## Virotrap interaction screen of human BCAP (PIK3AP1) in HEK293T-derived virus-like particles

BCAP (B-cell adaptor protein, gene PIK3AP1) is a signalling adaptor in B cells, T cells and macrophages that couples receptors to phosphoinositide 3-kinase and dampens inflammatory Toll-like receptor signalling. In the virotrap method, the bait is fused to the HIV-1 GAG protein and expressed in human HEK293T cells, where it buds into virus-like particles that carry along proteins bound to the bait. The particles were collected from the culture supernatant, purified through a FLAG-tagged VSV-G envelope protein, and compared with particles carrying a GAG fusion to E. coli dihydrofolate reductase (eDHFR) as a non-binding control.

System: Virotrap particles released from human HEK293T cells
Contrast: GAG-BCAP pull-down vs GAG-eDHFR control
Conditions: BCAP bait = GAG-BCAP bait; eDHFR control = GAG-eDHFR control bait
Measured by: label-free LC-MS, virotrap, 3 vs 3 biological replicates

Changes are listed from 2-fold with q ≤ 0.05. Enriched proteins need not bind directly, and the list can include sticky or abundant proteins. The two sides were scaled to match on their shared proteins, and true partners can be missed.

Of 371 proteins tested, 11 were enriched.

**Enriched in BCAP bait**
PIK3AP1 (Phosphoinositide 3-kinase adapter protein 1): 62000x, 3/3 agree, q=5e-08; PIK3R2 (Phosphatidylinositol 3-kinase regulatory subunit beta): 45x, 3/3 agree, q=1e-06; MITD1 (MIT domain-containing protein 1): 5.7x, 3/3 agree, q=2e-07; IST1 (IST1 homolog): 2.6x, 3/3 agree, q=3e-06; CHMP2A (Charged multivesicular body protein 2a): 2.2x, 3/3 agree, q=0.0003; CHMP3 (Charged multivesicular body protein 3): 2.1x, 3/3 agree, q=0.004.

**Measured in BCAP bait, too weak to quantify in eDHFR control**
PIK3R1 (Phosphatidylinositol 3-kinase regulatory subunit alpha): 3/3 replicates; NCK1 (SH2/SH3 adapter protein NCK1): 3/3 replicates; CSNK2A3/CSNK2A1 (Casein kinase II subunit alpha 3): 3/3 replicates; NCK2 (Cytoplasmic protein NCK2): 3/3 replicates; ANXA6 (Annexin A6): 3/3 replicates.

PIK3AP1 is the bait itself, so its large enrichment confirms capture rather than a binding partner. The PI3K regulatory subunits p85 alpha and beta (PIK3R1, PIK3R2) and the SH2/SH3 adaptors NCK1 and NCK2 are known BCAP binders. The modest rise in ESCRT-III and related components (CHMP2A, CHMP3, IST1, MITD1), which act in particle budding, may reflect differences in particle formation rather than direct binding, and all interactions were observed with an overexpressed bait in a non-immune cell line.